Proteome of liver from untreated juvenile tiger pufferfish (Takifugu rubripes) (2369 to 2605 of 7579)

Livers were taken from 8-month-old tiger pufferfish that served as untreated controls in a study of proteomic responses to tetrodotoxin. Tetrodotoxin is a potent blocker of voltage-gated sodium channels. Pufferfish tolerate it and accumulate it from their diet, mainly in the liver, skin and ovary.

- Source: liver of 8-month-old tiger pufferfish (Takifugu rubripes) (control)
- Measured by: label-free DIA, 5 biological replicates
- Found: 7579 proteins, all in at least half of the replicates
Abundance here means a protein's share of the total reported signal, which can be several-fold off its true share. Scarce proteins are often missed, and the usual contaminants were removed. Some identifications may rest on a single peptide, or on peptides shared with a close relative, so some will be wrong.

2369. A0A674MT59 Superkiller complex protein 8  36 ppm
2370. uap1 UDP-N-acetylglucosamine pyrophosphorylase 1 [A0A674MET2]  36 ppm
2371. LOC105416216 Apolipoprotein L [A0A3B5JX07]  36 ppm
2372. slc39a9 Zinc transporter ZIP9 [A0A3B5K8G6]  36 ppm
2373. LACTB2 Endoribonuclease LACTB2 [H2SMC8]  35 ppm
2374. LOC101075973 Cingulin-like [A0A674NLQ5]  35 ppm
2375. A0A674MPP2 non-specific serine/threonine protein kinase  35 ppm
2376. LOC101080000 Acyl-CoA dehydrogenase family member 11-like [A0A674NE72]  35 ppm
2377. LOC101075274 Aldehyde dehydrogenase [A0A674N4E9]  35 ppm
2378. ppie Peptidyl-prolyl cis-trans isomerase E [A0A674NUK6]  35 ppm
2379. PLD3 5'-3' exonuclease PLD3 [A0A674N4A6]  35 ppm
2380. DYNC1I2 Dynein, cytoplasmic 1, intermediate chain 2a [A0A674MSV9]  35 ppm
2381. A0A674N084 Cytochrome P450, family 20, subfamily A, polypeptide 1  35 ppm
2382. FTO Alpha-ketoglutarate-dependent dioxygenase FTO [A0A3B5K0S6]  35 ppm
2383. A0A674MN51 Mitochondrial-processing peptidase subunit alpha  35 ppm
2384. LOC101064287 Desmoglein-2-like [A0A674MY22]  35 ppm
2385. A0A3B5K6D8 Ig-like domain-containing protein  35 ppm
2386. RANBP2 E3 SUMO-protein ligase RanBP2 [A0A3B5K170]  35 ppm
2387. xrn1 5'-3' exoribonuclease 1 [A0A674NXE1]  35 ppm
2388. A0A674NN36 Membrane protein, palmitoylated 6a (MAGUK p55 subfamily member 6)  35 ppm
2389. LOC101070997 Cysteine and glycine-rich protein 2 [A0A3B5KCP5]  35 ppm
2390. MRI1 Methylthioribose-1-phosphate isomerase [H2TSE3]  35 ppm
2391. A0A3B5KCH1 Carboxypeptidase Q  35 ppm
2392. A0A3B5KKQ4 Huntingtin interacting protein 1 related b  35 ppm
2393. pgls 6-phosphogluconolactonase [H2UJ91]  35 ppm
2394. LOC101063710 Peptidyl-prolyl cis-trans isomerase [A0A3B5K781]  35 ppm
2395. toe1 Target of EGR1, exonuclease [A0A674NBH6]  35 ppm
2396. LOC101074510 Alpha-1,4 glucan phosphorylase [A0A674NN19]  35 ppm
2397. A0A3B5KJJ9 Cysteine-rich and transmembrane domain-containing protein 1  35 ppm
2398. mtrex Mtr4 exosome RNA helicase [A0A3B5JZR8]  35 ppm
2399. PNPT1 polyribonucleotide nucleotidyltransferase [A0A3B5K500]  35 ppm
2400. pak4 non-specific serine/threonine protein kinase [A0A674MZG6]  35 ppm
2401. mmgt1 Membrane magnesium transporter [H2SBN1]  35 ppm
2402. A0A3B5KHN3 Homogentisate 1,2-dioxygenase  35 ppm
2403. LOC101061207 Fascin [H2UM56]  35 ppm
2404. A0A674NDL7 Uncharacterized protein  35 ppm
2405. hint2 Histidine triad nucleotide binding protein 2 [A0A3B5KFQ1]  35 ppm
2406. A0A3B5KE81 N(alpha)-acetyltransferase 15, NatA auxiliary subunit a  35 ppm
2407. fdx1 Ferredoxin 1 [A0A3B5KMZ4]  35 ppm
2408. LOC101061771 Galectin [A0A3B5KPC4]  35 ppm
2409. LOC101063127 Carnitine O-palmitoyltransferase 1, liver isoform-like [A0A674MUF1]  35 ppm
2410. A0A674MQI7 Cytochrome P450, family 46, subfamily A, polypeptide 1, tandem duplicate 4  35 ppm
2411. LOC101062751 Nucleolar and coiled-body phosphoprotein 1-like [A0A674PIM6]  35 ppm
2412. LOC101072236 AP-3 complex subunit mu-1 [A0A3B5JVV3]  35 ppm
2413. golga2 Golgin A2 [A0A674MX34]  35 ppm
2414. ncbp3 Nuclear cap-binding protein subunit 3 [H2S8X4]  35 ppm
2415. H2S6C7 E2 ubiquitin-conjugating enzyme  35 ppm
2416. exoc2 Exocyst complex component 2 [A0A674NA45]  35 ppm
2417. rnps1 RNA binding protein with serine rich domain 1 [H2TA89]  35 ppm
2418. wdr4 WD repeat domain 4 [H2RYB5]  35 ppm
2419. exoc4 Exocyst complex component Sec8 [A0A674MFE1]  35 ppm
2420. ppa2 inorganic diphosphatase [A0A674NT77]  35 ppm
2421. nudt21 Cleavage and polyadenylation specificity factor subunit 5 [A0A674NXR1]  34 ppm
2422. ABCF3 ATP binding cassette subfamily F member 3 [A0A674NKU0]  34 ppm
2423. nedd8 Ubiquitin-like protein NEDD8 [A0A674NH14]  34 ppm
2424. prcp Prolylcarboxypeptidase [A0A674N8C7]  34 ppm
2425. A0A674P7V4 Peptidyl-prolyl cis-trans isomerase  34 ppm
2426. epb41l3 Erythrocyte membrane protein band 4.1 like 3 [A0A674N3V7]  34 ppm
2427. LOC101061042 RNA-binding protein 4.1-like [A0A3B5JXL1]  34 ppm
2428. ap2s1 AP complex subunit sigma [A0A674N9K9]  34 ppm
2429. dao D-amino-acid oxidase [H2UIR1]  34 ppm
2430. PPIG peptidylprolyl isomerase [A0A674MP51]  34 ppm
2431. agfg1 ArfGAP with FG repeats 1 [A0A3B5K176]  34 ppm
2432. LOC101072148 Insulin-like growth factor 2 mRNA-binding protein 1 [A0A674ME87]  34 ppm
2433. A0A3B5JYD6 Cytosolic purine 5'-nucleotidase  34 ppm
2434. hgs Hepatocyte growth factor-regulated tyrosine kinase substrate [H2TYB1]  34 ppm
2435. exosc1 Exosome component 1 [A0A674NJ81]  34 ppm
2436. ADISSP Adipose-secreted signaling protein [A0A3B5KGQ3]  34 ppm
2437. LOC101067673 Acylamino-acid-releasing enzyme [A0A3B5KEQ6]  34 ppm
2438. erlec1 Endoplasmic reticulum lectin [H2UYA0]  34 ppm
2439. grb2 Growth factor receptor bound protein 2 [H2T7L9]  34 ppm
2440. si:ch73-206d17.1 Si:ch73-206d17.1 [H2SIH8]  34 ppm
2441. hnrnph1 Heterogeneous nuclear ribonucleoprotein H1 [A0A3B5KA81]  34 ppm
2442. A0A674MEA7 Ig-like domain-containing protein  34 ppm
2443. NAGLU Transcription factor A, mitochondrial [A0A3B5KDU5]  34 ppm
2444. g6pc Glucose-6-phosphatase catalytic subunit 1 [H2SVW0]  34 ppm
2445. ppcs Phosphopantothenoylcysteine synthetase [A0A3B5KL16]  34 ppm
2446. tomm20b Translocase of outer mitochondrial membrane 20b [H2TUQ1]  34 ppm
2447. abhd16a Abhydrolase domain containing 16A [A0A674MRJ4]  34 ppm
2448. DBI Diazepam binding inhibitor, acyl-CoA binding protein [A0A674N6I1]  34 ppm
2449. c8a Complement C8 alpha chain [A0A674N1F2]  34 ppm
2450. LOC115250550 CTP synthase [H2S608]  34 ppm
2451. LOC101066435 Tumor protein D52 [A0A674PDM4]  34 ppm
2452. LOC101068318 F-box only protein 2-like [A0A3B5KH00]  34 ppm
2453. A0A674MLX2 Mitochondrial import inner membrane translocase subunit TIM23  34 ppm
2454. A0A674P4Y1 CoA synthase  34 ppm
2455. A0A674MVK9 Transformer 2 beta homolog  34 ppm
2456. nsrp1 Nuclear speckle splicing regulatory protein 1 [H2RK32]  34 ppm
2457. POSTN Periostin [A0A3B5K2D4]  34 ppm
2458. nup88 Nucleoporin 88 [A0A3B5KMA8]  34 ppm
2459. fhl1 Four and a half LIM domains 1 [A0A674MAV6]  34 ppm
2460. LOC101062008 poly(ADP-ribose) glycohydrolase [A0A674N381]  33 ppm
2461. GRAMD2B GRAM domain containing 2B [A0A3B5KIN6]  33 ppm
2462. CNN1 Calponin [A0A3B5JZR6]  33 ppm
2463. mrps31 Small ribosomal subunit protein mS31 [H2UYW7]  33 ppm
2464. P61133 Lysozyme g  33 ppm
2465. nup98 Nuclear pore complex protein Nup98-Nup96 [A0A674NSR2]  33 ppm
2466. LOC115251215 Serine/threonine-protein kinase RIO3 [A0A674NC56]  33 ppm
2467. preb Prolactin regulatory element binding [H2T6H7]  33 ppm
2468. dstn Destrin, actin depolymerizing factor [A0A3B5KBU5]  33 ppm
2469. A0A674MN38 Endoplasmic reticulum membrane protein complex subunit 7  33 ppm
2470. LOC101075741 Epsin-1-like [A0A674PIM1]  33 ppm
2471. A0A3B5K7D6 Ig-like domain-containing protein  33 ppm
2472. nae1 NEDD8-activating enzyme E1 regulatory subunit [A0A674MC86]  33 ppm
2473. LOC101061942 long-chain-fatty-acid--CoA ligase [A0A674NGQ6]  33 ppm
2474. hip1rb Huntingtin interacting protein 1 related b [A0A3B5KKQ4]  33 ppm
2475. LOC101062968 Interferon-related developmental regulator 2 [A0A674MLE5]  33 ppm
2476. LOC101076629 Protein ADP-ribosylarginine hydrolase-like [A0A674MIT1]  33 ppm
2477. ttc36 Tetratricopeptide repeat protein 36 [A0A3B5KWH6]  33 ppm
2478. MN1 Phosphatidylinositol transfer protein beta isoform [H2RPX8]  33 ppm
2479. gdpd1 Glycerophosphodiester phosphodiesterase domain containing 1 [A0A3B5K9Q7]  33 ppm
2480. rpl37a Zgc:171772 [A0A674MYS0]  33 ppm
2481. A0A674MIC8 Coenzyme Q8B  33 ppm
2482. A0A674MJ83 Glutamate--cysteine ligase  33 ppm
2483. LOC101061276 Mitochondrial import receptor subunit TOM40 homolog [A0A3B5KI15]  33 ppm
2484. ARRB2 Arrestin red cell [A0A674NVB3]  33 ppm
2485. SYPL2 Synaptophysin-like protein 1 [H2SC68]  33 ppm
2486. A0A674MJU5 Protein kinase C  33 ppm
2487. LOC115248282 Serpin B6 [A0A674MCS6]  33 ppm
2488. LOC101073946 NLR family CARD domain-containing protein 3-like [A0A3B5K5I8]  33 ppm
2489. NUBP1 Nucleotide binding protein 1 (MinD homolog, E. coli) [A0A674MN05]  33 ppm
2490. exoc7 Exocyst complex component 7 [H2S4C3]  33 ppm
2491. LOC101067570 Alpha-1,6-mannosyl-glycoprotein 2-beta-N-acetylglucosaminyltransferase-like [H2SGT6]  33 ppm
2492. aspscr1 ASPSCR1 tether for SLC2A4, UBX domain containing [H2U2W9]  33 ppm
2493. wbp11 WW domain binding protein 11 [H2TQZ9]  33 ppm
2494. A0A674MWU9 Beta-galactosidase  33 ppm
2495. COQ3 Ubiquinone biosynthesis O-methyltransferase, mitochondrial [H2RKA9]  33 ppm
2496. vps33b Vacuolar protein sorting-associated protein 33B [A0A674MXU9]  33 ppm
2497. LOC101069542 5'-nucleotidase, cytosolic IB b [A0A3B5KDK5]  33 ppm
2498. A0A674MK94 NACHT domain-containing protein  33 ppm
2499. A0A6D2XXA4 Regulator of microtubule dynamics protein 2  33 ppm
2500. vta1 Vesicle trafficking 1 [H2U9D1]  33 ppm
2501. CEL Carboxylic ester hydrolase [H2UC44]  32 ppm
2502. A0A3B5JX52 MORC family CW-type zinc finger 3a  32 ppm
2503. yars2 Tyrosine--tRNA ligase [H2UYT1]  32 ppm
2504. arhgap35 Rho GTPase-activating protein 35 [H2U1U6]  32 ppm
2505. LOC101061602 Ras-related protein R-Ras2-like [A0A674MSL4]  32 ppm
2506. bmp2k BMP2 inducible kinase [A0A674NMR8]  32 ppm
2507. dctn2 Dynactin subunit 2 [A0A674NB05]  32 ppm
2508. exosc4 Exosome component 4 [A0A3B5KCX2]  32 ppm
2509. cpne1 Copine I [Q6XLI6]  32 ppm
2510. CAVIN1 Caveolae associated protein 1 [A0A3B5K1W3]  32 ppm
2511. apoE2 Apolipoprotein E2 [Q5KST8]  32 ppm
2512. aqp11 Aquaporin [H2SZ41]  32 ppm
2513. LOC445945 Venom prothrombin activator oscutarin-C non-catalytic subunit [A0A674MB54]  32 ppm
2514. atp13a1 Endoplasmic reticulum transmembrane helix translocase [A0A674MBY6]  32 ppm
2515. nudcd1 NudC domain-containing protein 1 [A0A674NCV3]  32 ppm
2516. LOC101073957 DnaJ homolog subfamily C member 11-like [H2UC36]  32 ppm
2517. LOC101062135 Exocyst complex component 8 [H2SHX2]  32 ppm
2518. LOC101068488 Calmodulin 3 [A0A3B5KDU9]  32 ppm
2519. abhd4 Abhydrolase domain containing 4 [H2RM72]  32 ppm
2520. selenos Selenoprotein S [A0A674MBT1]  32 ppm
2521. mrps24 Mitochondrial ribosomal protein S24 [A0A674MIN7]  32 ppm
2522. rbm25 RNA binding motif protein 25 [A0A3B5K6M8]  32 ppm
2523. arl9 ADP-ribosylation factor-like 9 [A0A3B5KJW7]  32 ppm
2524. LOC101062683 Protein SCO1 homolog, mitochondrial [A0A3B5KWD8]  32 ppm
2525. mrps33 Small ribosomal subunit protein mS33 [A0A674PK58]  32 ppm
2526. LOC101068570 A-kinase anchor protein 2-like [A0A3B5KIE2]  32 ppm
2527. HYKK Hydroxylysine kinase [H2RSL3]  32 ppm
2528. LOC101077970 Tight junction protein ZO-2 [A0A674MVX7]  32 ppm
2529. KIF5B Kinesin family member 5B [A0A674NTG0]  32 ppm
2530. cnnm3 Metal transporter [A0A097ZIH5]  32 ppm
2531. LOC101064440 phosphatidate phosphatase [A0A674MZA6]  32 ppm
2532. denr Density-regulated protein [H2VDU1]  32 ppm
2533. MELTF Serotransferrin [H2VCP6]  32 ppm
2534. LOC101066651 Dynactin subunit 1 [A0A674PPW1]  32 ppm
2535. GHITM Growth hormone inducible transmembrane protein [H2TXC8]  32 ppm
2536. rad21 RAD21 cohesin complex component [H2SXS1]  32 ppm
2537. pdxp Pyridoxal phosphatase [H2V0P2]  32 ppm
2538. AHSA1 Activator of HSP90 ATPase activity 1 [A0A3B5KA38]  32 ppm
2539. mrpl30 Large ribosomal subunit protein uL30m [H2UHV4]  32 ppm
2540. ptp4a1 Protein tyrosine phosphatase type IVA 1 [A0A674NEG1]  32 ppm
2541. lsm4 U6 snRNA-associated Sm-like protein LSm4 [A0A3B5K599]  32 ppm
2542. A0A3B5K7Z4 Transcription factor E4TF1  32 ppm
2543. GNA14 Guanine nucleotide-binding protein subunit alpha [H2UUX5]  32 ppm
2544. usp39 ubiquitinyl hydrolase 1 [A0A3B5KC51]  32 ppm
2545. dap3 Small ribosomal subunit protein mS29 [A0A3B5K1B8]  32 ppm
2546. A0A674N478 WD repeat domain phosphoinositide-interacting protein 2  32 ppm
2547. srrm1 Serine and arginine repetitive matrix 1 [A0A674N1W6]  31 ppm
2548. LOC101078742 Cell cycle control protein [H2UQ28]  31 ppm
2549. LOC101070351 Ubiquitin-conjugating enzyme E2 L3-like [A0A3B5JVU0]  31 ppm
2550. ubtf Upstream binding transcription factor [A0A674MXC3]  31 ppm
2551. rtraf RNA transcription, translation and transport factor protein [A0A3B5K9T5]  31 ppm
2552. PDS5B Sister chromatid cohesion protein PDS5 homolog B-like [A0A674MKR4]  31 ppm
2553. A0A674PGD2 E3 ubiquitin-protein ligase  31 ppm
2554. LOC101073817 CKLF-like MARVEL transmembrane domain-containing protein 6 [A0A3B5KBT6]  31 ppm
2555. A0A674MP32 peptidylprolyl isomerase  31 ppm
2556. A0A3B5K241 Nck-associated protein 1  31 ppm
2557. TBRG4 FAST kinase domain-containing protein 4 [A0A674NBQ1]  31 ppm
2558. A0A674MF65 Choline/ethanolaminephosphotransferase 1  31 ppm
2559. iqgap1 IQ motif containing GTPase activating protein 1 [A0A674MGH8]  31 ppm
2560. H2RJ27 Uncharacterized protein  31 ppm
2561. A0A674NN08 Zgc:113425  31 ppm
2562. DPP9 dipeptidyl-peptidase IV [A0A674MZ84]  31 ppm
2563. A0A3B5KDB2 Transmembrane p24 trafficking protein 3  31 ppm
2564. SMAP1 Stromal membrane-associated protein 1-like [A0A6D2WTB8]  31 ppm
2565. LOC101074478 Cytochrome P450 2K1-like [A0A674MPP4]  31 ppm
2566. LOC101067241 26S proteasome non-ATPase regulatory subunit 4 [A0A674P4X4]  31 ppm
2567. DLG3 Discs, large homolog 3 (Drosophila) [A0A674NT40]  31 ppm
2568. slc22a18 Solute carrier family 22 member 18 [A0A3B5K724]  31 ppm
2569. alg2 Alpha-1,3/1,6-mannosyltransferase ALG2 [H2TVI6]  31 ppm
2570. tlr3 Toll like receptor 3 [A0A3B5K0I8]  31 ppm
2571. LOC101067855 Stromal cell-derived factor 2 [H2UIG7]  31 ppm
2572. A0A3B5KV37 Ig-like domain-containing protein  31 ppm
2573. LOC101075901 Vesicle transport protein GOT1B-like [H2V214]  31 ppm
2574. ddx47 RNA helicase [A0A3B5KD87]  31 ppm
2575. LOC115247556 Stromal cell derived factor 2 like 1 [A0A674MCL4]  31 ppm
2576. Q804Z6 Mdr3  31 ppm
2577. faf1 Fas associated factor 1 [H2RW23]  31 ppm
2578. heatr1 HEAT repeat-containing protein 1 [A0A674PEI5]  31 ppm
2579. A0A674N6E3 Ras-related protein Rab-4  31 ppm
2580. map2k2 Dual specificity mitogen-activated protein kinase kinase 2 [A0A3B5K537]  31 ppm
2581. plcg2 1-phosphatidylinositol 4,5-bisphosphate phosphodiesterase gamma [H2SZT0]  31 ppm
2582. scrn2 Secernin-2 [H2SDS5]  31 ppm
2583. A0A3B5KKG9 Sulfate anion transporter 1  31 ppm
2584. A0A674P7I3 Golgi brefeldin A resistant guanine nucleotide exchange factor 1  31 ppm
2585. A0A674PIX7 SH3-domain GRB2-like endophilin B1a  31 ppm
2586. TBCD Tubulin-specific chaperone D [H2TSU5]  31 ppm
2587. oplah 5-oxoprolinase, ATP-hydrolysing [H2SW08]  31 ppm
2588. DARS2 Aspartyl-tRNA synthetase 2, mitochondrial [A0A674MFJ8]  31 ppm
2589. scamp1 Secretory carrier-associated membrane protein [H2T5G1]  31 ppm
2590. LOC101072621 UPAR/Ly6 domain-containing protein [H2UP52]  31 ppm
2591. gripap1 GRIP1 associated protein 1 [A0A3B5KCT9]  30 ppm
2592. PPP2R5A Serine/threonine protein phosphatase 2A regulatory subunit [A0A3B5JZS8]  30 ppm
2593. ranbp3 RAN binding protein 3 [A0A674N5S5]  30 ppm
2594. A0A3B5K6V3 Large ribosomal subunit protein uL22m  30 ppm
2595. mrpl12 Mitochondrial ribosomal protein L12 [A0A3B5KH94]  30 ppm
2596. GNPAT Dihydroxyacetone phosphate acyltransferase-like [H2USY3]  30 ppm
2597. LOC101075318 Rabankyrin-5 [A0A674NYP5]  30 ppm
2598. A0A674NGI3 U4/U6 small nuclear ribonucleoprotein Prp3  30 ppm
2599. LOC101067196 Coiled-coil-helix-coiled-coil-helix domain-containing protein 1-like [A0A674NDY8]  30 ppm
2600. LOC101070321 Charged multivesicular body protein 5 [A0A674NJW2]  30 ppm
2601. mrpl27 Mitochondrial ribosomal protein L27 [A0A674NWS5]  30 ppm
2602. mgll Monoglyceride lipase [A0A674PS17]  30 ppm
2603. LOC101079704 Uncharacterized LOC101079704 [A0A3B5KBW3]  30 ppm
2604. NUP153 Nucleoporin 153 [A0A674MEH4]  30 ppm
2605. NIPSNAP2 Nipsnap homolog 2 [A0A3B5KIU1]  30 ppm